# Rattus norvegicus Lmcd1 (LIM and cysteine-rich domains protein 1) [Q6AYF2]

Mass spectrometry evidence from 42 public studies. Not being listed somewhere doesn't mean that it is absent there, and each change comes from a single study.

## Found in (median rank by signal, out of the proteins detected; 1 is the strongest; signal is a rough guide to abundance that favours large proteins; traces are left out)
• cardiomyocytes  rank 510 of 4000 (3 studies, 380 to 800)
• skeletal muscle  rank 520 of 3400 (1 study)
• plantaris muscle  rank 310 of 1100 (1 study)
• lung  rank 920 of 7600 (2 studies, 770 to 1100)
• right ventricle  rank 890 of 5300 (1 study)
• left ventricle  rank 930 of 5400 (1 study)
• heart left ventricle  rank 750 of 3300 (4 studies, 430 to 1000)
• heart  rank 860 of 4200 (9 studies, middle half 800 to 990)
• glomerulus  rank 1100 of 6200 (1 study)
• cardiac fibroblasts  rank 760 of 2800 (1 study)
• prostate  rank 1200 of 3900 (1 study)
• right atrium  rank 1500 of 5700 (1 study)
• left atrium  rank 1600 of 5600 (1 study)
• kidney tubules  rank 1700 of 5900 (1 study)
• ovary  rank 1200 of 2400 (1 study)
• bone marrow mesenchymal stromal cells  rank 2100 of 7300 (1 study)
• cardiomyocyte-neuron co-culture  rank 1300 of 2500 (1 study)
• Sertoli cells  rank 1700 of 4400 (1 study)
• cerebellum molecular layer  rank 1900 of 5100 (1 study)
• cerebellar white matter  rank 1800 of 4900 (1 study)
• kidney  rank 2600 of 7300 (3 studies, 2000 to 2600)
• neurointermediate lobe of pituitary  rank 2700 of 7400 (2 studies, 2500 to 2900)
• atrial cardiomyocytes  rank 2500 of 4400 (1 study)
• nucleus accumbens  rank 3000 of 5900 (2 studies, 2900 to 3100)
• RCS cells  rank 2300 of 3400 (1 study)
• hippocampus  rank 3700 of 8500 (2 studies, 3500 to 3900)
• spinal cord  rank 3500 of 6700 (2 studies, 2300 to 4700)
• liver  rank 3400 of 5900 (2 studies, 2900 to 4000)
• primitive heart tube  rank 4000 of 7100 (1 study)

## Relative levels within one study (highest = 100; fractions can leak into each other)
• right ventricle 100, left ventricle 89, right atrium 36, left atrium 34
• skeletal muscle 100, lung 60, kidney 20, testis 3
• tumor cell spheroids 100, microvascular fragment spheroids 35

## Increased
• heart tissue of rats; 15 days vs day of myocardial infarction, untreated: 1.7× (n=3)
• hippocampus of 8.5-month-old male rats; NHE6 knockout vs wild type: 1.5× (n=7)
• spinal cord of adult Sprague-Dawley rats; cryoapplication spinal cord injury site vs intact (15 h): 2× (n=2)

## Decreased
• angiotumoroids of primary rat breast tumor cells co-cultured with adipose-derived microvascular fragments in low-attachment culture vs spheroids of rat adipose-derived microvascular fragments grown in low-attachment culture; angiotumoroid (tumor cells plus microvascular fragments) vs microvascular fragment spheroid: quantified only in MVF spheroid (n=4)

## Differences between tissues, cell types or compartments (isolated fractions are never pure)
• heart tissue of rats; left atrium vs left ventricle: 2.6× lower (n=3)
• Rattus norvegicus; lung vs kidney: 2.8× higher (n=4)
• heart tissue of rats; right atrium vs right ventricle: 2.5× lower (n=3)
• Rattus norvegicus; leg muscle vs kidney: 5.4× higher (n=4)
• Rattus norvegicus; testis vs kidney: 6.2× lower (n=4)